Furin-like protease 1, isoform 1-CRR (Fur1) in Drosophila melanogaster

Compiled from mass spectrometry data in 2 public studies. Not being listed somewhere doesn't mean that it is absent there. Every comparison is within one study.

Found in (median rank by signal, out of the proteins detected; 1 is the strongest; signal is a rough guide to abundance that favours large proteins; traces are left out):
  prepupa [no. 2600 of 6900 (1 study)]
  larva [no. 3000 of 5000 (1 study)]

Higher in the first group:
  Virilizer knockdown vs lacZ control knockdown, in Drosophila S2R+ cells: 2.4× (n=4)